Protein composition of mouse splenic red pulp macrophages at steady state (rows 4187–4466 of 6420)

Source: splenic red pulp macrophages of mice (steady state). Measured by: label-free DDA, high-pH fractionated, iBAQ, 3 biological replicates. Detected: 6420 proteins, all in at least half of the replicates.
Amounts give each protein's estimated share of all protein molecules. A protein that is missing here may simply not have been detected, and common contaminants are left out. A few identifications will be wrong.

Saccharopine dehydrogenase-like oxidoreductase (Sccpdh): 3.5 ppm; Interferon-inducible protein AIM2 (Aim2): 3.5 ppm; Transcription initiation factor TFIID subunit 6 (Taf6): 3.5 ppm; Coiled-coil domain containing 168 (Ccdc168): 3.5 ppm; Protein phosphatase 1, regulatory subunit 9A (Ppp1r9a): 3.5 ppm; Polyamine deacetylase HDAC10 (Hdac10): 3.5 ppm; ATP-binding cassette sub-family B member 6 (Abcb6): 3.5 ppm; Protein RRP5 homolog (Pdcd11): 3.5 ppm; Translation initiation factor eIF2 assembly protein (Cdc123): 3.5 ppm; Polyglutamine-binding protein 1 (Pqbp1): 3.5 ppm; RNA-binding protein FXR2 (Fxr2): 3.5 ppm; Coiled-coil domain-containing protein 102A (Ccdc102a): 3.5 ppm; Retinal rod rhodopsin-sensitive cGMP 3',5'-cyclic phosphodiesterase subunit delta (Pde6d): 3.5 ppm; Spectrin beta chain, erythrocytic (Sptb): 3.5 ppm; Beta-catenin-like protein 1 (Ctnnbl1): 3.5 ppm; Tensin-1 (Tns1): 3.5 ppm; Cyclin-dependent kinase 4 inhibitor C (Cdkn2c): 3.5 ppm; Krueppel-like factor 13 (Klf13): 3.5 ppm; Transcriptional adapter 1 (Tada1): 3.5 ppm; Protein FAM151A (Fam151a): 3.5 ppm; Aldehyde dehydrogenase 1A1 (Aldh1a1): 3.5 ppm; RNA-binding protein 42 (Rbm42): 3.5 ppm; Alpha-2-HS-glycoprotein (Ahsg): 3.5 ppm; Collagen alpha-1(IV) chain (Col4a1): 3.4 ppm; sn-1-specific diacylglycerol lipase ABHD11 (Abhd11): 3.4 ppm; Cation-independent mannose-6-phosphate receptor (Igf2r): 3.4 ppm; Palmitoyltransferase ZDHHC13 (Zdhhc13): 3.4 ppm.
tRNA-dihydrouridine(47) synthase [NAD(P)(+)]-like (Dus3l): 3.4 ppm; Centrosomal protein of 131 kDa (Cep131): 3.4 ppm; VIP36-like protein (Lman2l): 3.4 ppm; Ataxin-7-like protein 3B (Atxn7l3b): 3.4 ppm; U6 snRNA phosphodiesterase 1 (Usb1): 3.4 ppm; General transcription factor IIE subunit 2 (Gtf2e2): 3.4 ppm; N-acetylated-alpha-linked acidic dipeptidase 2 (Naalad2): 3.4 ppm; Protein N-terminal glutamine amidohydrolase (Ntaq1): 3.4 ppm; Mediator of RNA polymerase II transcription subunit 22 (Med22): 3.4 ppm; N-acetyltaurine hydrolase (Pter): 3.4 ppm; G-patch domain and KOW motifs-containing protein (Gpkow): 3.4 ppm; Sphingomyelin phosphodiesterase 2 (Smpd2): 3.4 ppm; mRNA-decapping enzyme 1A (Dcp1a): 3.4 ppm; Protein HGH1 homolog (Hgh1): 3.4 ppm; Nucleus accumbens-associated protein 1 (Nacc1): 3.4 ppm; Poly(A) RNA polymerase GLD2 (Tent2): 3.4 ppm; DNA (cytosine-5)-methyltransferase 3A (Dnmt3a): 3.4 ppm; E3 ubiquitin-protein ligase makorin-2 (Mkrn2): 3.4 ppm; Nuclear factor of activated T-cells, cytoplasmic 1 (Nfatc1): 3.4 ppm; Leukocyte immunoglobulin-like receptor subfamily B member 4A (Lilrb4a): 3.4 ppm; Protein FAM50A (Fam50a): 3.4 ppm; F-box only protein 3 (Fbxo3): 3.4 ppm; Myelin protein zero-like protein 1 (Mpzl1): 3.4 ppm; Ras-related protein M-Ras (Mras): 3.4 ppm; Superkiller complex protein 3 (Skic3): 3.4 ppm; CCR4-NOT transcription complex subunit 8 (Cnot8): 3.4 ppm; E3 ubiquitin-protein ligase HUWE1 (Huwe1): 3.3 ppm.
Toll-like receptor 4 (Tlr4): 3.3 ppm; Zinc finger SWIM domain-containing protein 3 (Zswim3): 3.3 ppm; Btk-PH-domain binding protein (Mllt1): 3.3 ppm; WAS/WASL-interacting protein family member 1 (Wipf1): 3.3 ppm; ATP-binding cassette sub-family B member 10, mitochondrial (Abcb10): 3.3 ppm; Coagulation factor X (F10): 3.3 ppm; Adiponectin (Adipoq): 3.3 ppm; Sodium/hydrogen exchanger 1 (Slc9a1): 3.3 ppm; Sulfhydryl oxidase 1 (Qsox1): 3.3 ppm; DnaJ homolog subfamily C member 24 (Dnajc24): 3.3 ppm; Neutral amino acid transporter 9 (Slc38a9): 3.3 ppm; E3 SUMO-protein ligase PIAS1 (Pias1): 3.3 ppm; Ribosome production factor 1 (Rpf1): 3.3 ppm; Hydroxycarboxylic acid receptor 2 (Hcar2): 3.3 ppm; 2-oxoglutarate and iron-dependent oxygenase domain-containing protein 3 (Ogfod3): 3.3 ppm; dCTP pyrophosphatase 1 (Dctpp1): 3.3 ppm; Exostosin-like 2 (Extl2): 3.3 ppm; 60S ribosomal export protein NMD3 (Nmd3): 3.3 ppm; CD209 antigen-like protein B (Cd209b): 3.3 ppm; RNA demethylase ALKBH5 (Alkbh5): 3.3 ppm; NAD(P)H oxidoreductase RTN4IP1, mitochondrial (Rtn4ip1): 3.3 ppm; Retinoic acid receptor RXR-beta (Rxrb): 3.3 ppm; F-BAR domain only protein 2 (Fcho2): 3.3 ppm; Replication termination factor 2 (Rtf2): 3.3 ppm; Small ribosomal subunit protein uS19 (Rps15): 3.3 ppm; Coiled-coil domain-containing protein 43 (Ccdc43): 3.3 ppm; UBX domain-containing protein 7 (Ubxn7): 3.3 ppm.
Glutamyl-tRNA(Gln) amidotransferase subunit B, mitochondrial (Gatb): 3.3 ppm; Lipoyl synthase, mitochondrial (Lias): 3.3 ppm; Large neutral amino acids transporter small subunit 1 (Slc7a5): 3.3 ppm; RNA-binding motif, single-stranded-interacting protein 1 (Rbms1): 3.3 ppm; WD repeat-containing protein 41 (Wdr41): 3.3 ppm; Hydroxymethylglutaryl-CoA synthase, mitochondrial (Hmgcs2): 3.3 ppm; Peptide deformylase, mitochondrial (Pdf): 3.3 ppm; Alpha- and gamma-adaptin-binding protein p34 (Aagab): 3.3 ppm; Pre-mRNA-processing factor 39 (Prpf39): 3.3 ppm; Conserved oligomeric Golgi complex subunit 5 (Cog5): 3.3 ppm; Probable proline--tRNA ligase, mitochondrial (Pars2): 3.3 ppm; Alkylglycerol monooxygenase (Agmo): 3.3 ppm; Cytochrome c, testis-specific (Cyct): 3.3 ppm; Prostaglandin reductase 1 (Ptgr1): 3.3 ppm; TBC1 domain family member 9 (Tbc1d9): 3.3 ppm; Cysteine sulfinic acid decarboxylase (Csad): 3.3 ppm; DNA-directed RNA polymerases I and III subunit RPAC1 (Polr1c): 3.3 ppm; RRP12-like protein (Rrp12): 3.3 ppm; Ankyrin repeat and MYND domain-containing protein 2 (Ankmy2): 3.3 ppm; Tumor necrosis factor receptor superfamily member 5 (Cd40): 3.2 ppm; Rab GTPase-binding effector protein 1 (Rabep1): 3.2 ppm; Ubiquitin carboxyl-terminal hydrolase 47 (Usp47): 3.2 ppm; Golgin subfamily A member 7 (Golga7): 3.2 ppm; ATPase family, AAA domain containing 2B (Atad2b): 3.2 ppm; Programmed cell death protein 7 (Pdcd7): 3.2 ppm; Evolutionarily conserved signaling intermediate in Toll pathway, mitochondrial (Ecsit): 3.2 ppm; Ribosomal protein S6 kinase delta-1 (Rps6kc1): 3.2 ppm.
17S U2 SnRNP complex component HTATSF1 (Htatsf1): 3.2 ppm; Endoplasmic reticulum mannosyl-oligosaccharide 1,2-alpha-mannosidase (Man1b1): 3.2 ppm; Desmin (Des): 3.2 ppm; E3 ubiquitin-protein ligase TRIM33 (Trim33): 3.2 ppm; Acyl-coenzyme A thioesterase MBLAC2 (Mblac2): 3.2 ppm; Arginyl-tRNA--protein transferase 1 (Ate1): 3.2 ppm; E3 ubiquitin-protein ligase NEDD4 (Nedd4): 3.2 ppm; Replication factor C subunit 1 (Rfc1): 3.2 ppm; Arf-GAP domain and FG repeat-containing protein 2 (Agfg2): 3.2 ppm; ER degradation-enhancing alpha-mannosidase-like protein 2 (Edem2): 3.2 ppm; Kinesin-like protein KIF1B (Kif1b): 3.2 ppm; Small ribosomal subunit protein mS39 (Ptcd3): 3.2 ppm; La-related protein 4B (Larp4b): 3.2 ppm; E3 ubiquitin-protein ligase synoviolin (Syvn1): 3.2 ppm; Alpha-1-syntrophin (Snta1): 3.2 ppm; A-kinase anchor protein 8-like (Akap8l): 3.2 ppm; Sphingolipid delta(4)-desaturase DES1 (Degs1): 3.2 ppm; CDK-activating kinase assembly factor MAT1 (Mnat1): 3.2 ppm; Elongin-A (Eloa): 3.2 ppm; Small ribosomal subunit protein uS5m (Mrps5): 3.2 ppm; Centromere/kinetochore protein zw10 homolog (Zw10): 3.2 ppm; Protein phosphatase PTC7 homolog (Pptc7): 3.2 ppm; Guanine nucleotide-binding protein subunit alpha-11 (Gna11): 3.2 ppm; Protein pelota homolog (Pelo): 3.2 ppm; Glutamyl-tRNA(Gln) amidotransferase subunit A, mitochondrial (Qrsl1): 3.2 ppm; Chitobiosyldiphosphodolichol beta-mannosyltransferase (Alg1): 3.2 ppm; Disks large homolog 2 (Dlg2): 3.2 ppm.
PDZ domain-containing protein GIPC1 (Gipc1): 3.1 ppm; Mini-chromosome maintenance complex-binding protein (Mcmbp): 3.1 ppm; E3 ubiquitin-protein ligase TRIM65 (Trim65): 3.1 ppm; BTB/POZ domain-containing protein KCTD6 (Kctd6): 3.1 ppm; Spectrin alpha chain, erythrocytic 1 (Spta1): 3.1 ppm; S-adenosylhomocysteine hydrolase-like protein 1 (Ahcyl1): 3.1 ppm; Tripartite motif-containing protein 30A (Trim30a): 3.1 ppm; Ras GTPase-activating protein 1 (Rasa1): 3.1 ppm; Ubiquitin-conjugating enzyme E2 variant 3 (Uevld): 3.1 ppm; Transcription factor MafG (Mafg): 3.1 ppm; Golgi integral membrane protein 4 (Golim4): 3.1 ppm; HEAT repeat-containing protein 3 (Heatr3): 3.1 ppm; DBIRD complex subunit ZNF326 (Znf326): 3.1 ppm; Sorting nexin-25 (Snx25): 3.1 ppm; Biglycan (Bgn): 3.1 ppm; WD repeat-containing protein 89 (Wdr89): 3.1 ppm; Integrator complex subunit 6 (Ints6): 3.1 ppm; Immunity-related GTPase family Q protein (Irgq): 3.1 ppm; Elongator complex protein 2 (Elp2): 3.1 ppm; TATA-box binding protein associated factor 4 (Taf4): 3.1 ppm; Nuclear distribution protein nudE-like 1 (Ndel1): 3.1 ppm; Phosphatidylinositol-3-phosphate phosphatase MTMR1 (Mtmr1): 3.1 ppm; Collagen alpha-1(XVIII) chain (Col18a1): 3.1 ppm; RNA polymerase-associated protein CTR9 homolog (Ctr9): 3.1 ppm; Uncharacterized protein CXorf38 homolog (Q8C5K5): 3.1 ppm; ATP-dependent translocase ABCB1 (Abcb1b): 3.1 ppm; Pseudouridylate synthase RPUSD4, mitochondrial (Rpusd4): 3.1 ppm.
BRCA1-associated protein (Brap): 3.1 ppm; Arrestin domain-containing protein 1 (Arrdc1): 3.1 ppm; Polyphosphoinositide phosphatase (Fig4): 3.1 ppm; Dual specificity protein phosphatase 22 (Dusp22): 3.1 ppm; DDB1- and CUL4-associated factor 13 (Dcaf13): 3.1 ppm; Inositol polyphosphate 5-phosphatase OCRL (Ocrl): 3.1 ppm; Diphthine methyl ester synthase (Dph5): 3.1 ppm; Sphingosine-1-phosphate phosphatase 1 (Sgpp1): 3.1 ppm; Protein IWS1 homolog (Iws1): 3.1 ppm; Glycogen [starch] synthase, muscle (Gys1): 3.1 ppm; Ribonuclease P protein subunit p40 (Rpp40): 3 ppm; EEF1A lysine methyltransferase 1 (Eef1akmt1): 3 ppm; Myomegalin (Pde4dip): 3 ppm; Trimethyllysine dioxygenase, mitochondrial (Tmlhe): 3 ppm; Protein disulfide isomerase Creld1 (Creld1): 3 ppm; E3 ubiquitin-protein ligase TRIM34A (Trim34a/Trim34b): 3 ppm; Methyltransferase HEMK2 (Hemk2): 3 ppm; Cytoplasmic protein NCK2 (Nck2): 3 ppm; Neuferricin (Cyb5d2): 3 ppm; tRNA (guanine(27)-N(2))-dimethyltransferase (Trmt1l): 3 ppm; Serine/threonine-protein kinase STK11 (Stk11): 3 ppm; DNA polymerase delta subunit 3 (Pold3): 3 ppm; Calcium/calmodulin-dependent protein kinase type II subunit gamma (Camk2g): 3 ppm; Lysosomal cobalamin transporter ABCD4 (Abcd4): 3 ppm; SR-related and CTD-associated factor 4 (Scaf4): 3 ppm; Tyrosine-protein phosphatase non-receptor type 12 (Ptpn12): 3 ppm; DGAT1/2-independent enzyme synthesizing storage lipids (Tmem68): 3 ppm.
Bromodomain adjacent to zinc finger domain protein 2A (Baz2a): 3 ppm; RNA-binding protein 47 (Rbm47): 3 ppm; Zinc finger, MYND-type containing 8 (Zmynd8): 3 ppm; Zinc finger protein 830 (Znf830): 3 ppm; 5'-nucleotidase domain-containing protein 3 (Nt5dc3): 3 ppm; E3 ubiquitin-protein ligase TRIM32 (Trim32): 3 ppm; Mitochondrial thiamine pyrophosphate carrier (Slc25a19): 3 ppm; Basement membrane-specific heparan sulfate proteoglycan core protein (Hspg2): 3 ppm; Splicing factor, suppressor of white-apricot homolog (Sfswap): 3 ppm; Cholinephosphotransferase 1 (Chpt1): 3 ppm; TATA-box-binding protein (Tbp/Tbpl2): 3 ppm; Pogo transposable element with ZNF domain (Pogz): 3 ppm; Sorting nexin-19 (Snx19): 3 ppm; Activating signal cointegrator 1 complex subunit 3 (Ascc3): 3 ppm; Coiled-coil domain containing 71 like (Ccdc71l): 3 ppm; GA-binding protein subunit beta-2 (Gabpb2): 3 ppm; Protein phosphatase Slingshot homolog 3 (Ssh3): 2.9 ppm; Apoptotic protease-activating factor 1 (Apaf1): 2.9 ppm; Ubiquitin carboxyl-terminal hydrolase 25 (Usp25): 2.9 ppm; Double-stranded RNA-binding protein Staufen homolog 1 (Stau1): 2.9 ppm; C-type lectin domain family 7 member A (Clec7a): 2.9 ppm; Mediator of RNA polymerase II transcription subunit 17 (Med17): 2.9 ppm; NF-kappa-B-activating protein (Nkap/Nkapl): 2.9 ppm; Iduronate 2-sulfatase (Ids): 2.9 ppm; RAC-beta serine/threonine-protein kinase (Akt2): 2.9 ppm; Ribosome-releasing factor 2, mitochondrial (Gfm2): 2.9 ppm; CXXC-type zinc finger protein 1 (Cxxc1): 2.9 ppm.
CUGBP Elav-like family member 1 (Celf1): 2.9 ppm; Integrator complex subunit 11 (Ints11): 2.9 ppm; CREB-regulated transcription coactivator 2 (Crtc2): 2.9 ppm; Dipeptidyl peptidase 9 (Dpp9): 2.9 ppm; Zinc finger and BTB domain-containing protein 7A (Zbtb7a): 2.9 ppm; PH-interacting protein (Phip): 2.9 ppm; Mothers against decapentaplegic homolog 3 (Smad3): 2.9 ppm; BLOC-2 complex member HPS6 (Hps6): 2.9 ppm; Small ribosomal subunit protein uS10m (Mrps10): 2.9 ppm; YEATS domain-containing protein 4 (Yeats4): 2.9 ppm; Mitofusin-1 (Mfn1): 2.9 ppm; Protein PRRC1 (Prrc1): 2.9 ppm; ATP-binding cassette sub-family C member 4 (Abcc4): 2.9 ppm; Cysteine protease ATG4B (Atg4b): 2.9 ppm; Transportin-2 (Tnpo2): 2.9 ppm; Acetoacetyl-CoA synthetase (Aacs): 2.9 ppm; TSC22 domain family protein 4 (Tsc22d4): 2.9 ppm; Nucleolar protein 14 (Nop14): 2.9 ppm; Cadherin-13 (Cdh13): 2.9 ppm; Ubiquitin conjugation factor E4 A (Ube4a): 2.9 ppm; Lymphocyte activation gene 3 protein (Lag3): 2.9 ppm; Bystin (Bysl): 2.9 ppm; GDP-D-glucose phosphorylase 1 (Gdpgp1): 2.8 ppm; Nuclear transcription factor, X-box binding-like 1 (Nfxl1): 2.8 ppm; GPI alpha-1,2-mannosyltransferase 3 (Pigb): 2.8 ppm; Integrator complex subunit 13 (IntS13): 2.8 ppm; Vacuole membrane protein 1 (Vmp1): 2.8 ppm.
Mast cell-expressed membrane protein 1 (Mcemp1): 2.8 ppm; Phenylalanine--tRNA ligase, mitochondrial (Fars2): 2.8 ppm; E3 ubiquitin-protein ligase TRAF7 (Traf7): 2.8 ppm; Arf-GAP with coiled-coil, ANK repeat and PH domain-containing protein 1 (Acap1): 2.8 ppm; Brefeldin A-inhibited guanine nucleotide-exchange protein 1 (Arfgef1): 2.8 ppm; Protein unc-119 homolog A (Unc119): 2.8 ppm; Lipase maturation factor 2 (Lmf2): 2.8 ppm; Vacuolar fusion protein MON1 homolog B (Mon1b): 2.8 ppm; Stonin-2 (Ston2): 2.8 ppm; Dihydropyrimidinase-related protein 3 (Dpysl3): 2.8 ppm; Ataxin-1 (Atxn1): 2.8 ppm; Bromodomain-containing protein 7 (Brd7): 2.8 ppm; RNA-binding protein 28 (Rbm28): 2.8 ppm; Lipoma-preferred partner homolog (Lpp): 2.8 ppm; Receptor expression-enhancing protein 4 (Reep4): 2.8 ppm; Diablo IAP-binding mitochondrial protein (Diablo): 2.8 ppm; Oxysterol-binding protein-related protein 11 (Osbpl11): 2.8 ppm; Thioredoxin-like protein 4A (Txnl4a): 2.8 ppm; Plasminogen (Plg): 2.8 ppm; Cell division cycle protein 23 homolog (Cdc23): 2.8 ppm; Actin filament-associated protein 1-like 1 (Afap1l1): 2.8 ppm; NADH-ubiquinone oxidoreductase chain 1 (Mtnd1): 2.8 ppm; Conserved oligomeric Golgi complex subunit 2 (Cog2): 2.8 ppm; Fructose-2,6-bisphosphatase TIGAR (Tigar): 2.8 ppm; UDP-glucuronic acid decarboxylase 1 (Uxs1): 2.8 ppm; Phosphatidylinositol 4-phosphate 5-kinase type-1 gamma (Pip5k1c): 2.8 ppm; F-box only protein 7 (Fbxo7): 2.8 ppm.
tRNA (adenine(58)-N(1))-methyltransferase non-catalytic subunit TRM6 (Trmt6): 2.8 ppm; SID1 transmembrane family member 2 (Sidt2): 2.8 ppm; PHD finger protein 6 (Phf6): 2.8 ppm; Protein FAM234A (Fam234a): 2.8 ppm; FERRY endosomal RAB5 effector complex subunit 3 (Ferry3): 2.7 ppm; Conserved oligomeric Golgi complex subunit 3 (Cog3): 2.7 ppm; Polycomb protein Suz12 (Suz12): 2.7 ppm; Mitochondrial import receptor subunit TOM40B (Tomm40l): 2.7 ppm; Mitochondrial inner membrane m-AAA protease component paraplegin (Spg7): 2.7 ppm; Atypical kinase COQ8B, mitochondrial (Coq8b): 2.7 ppm.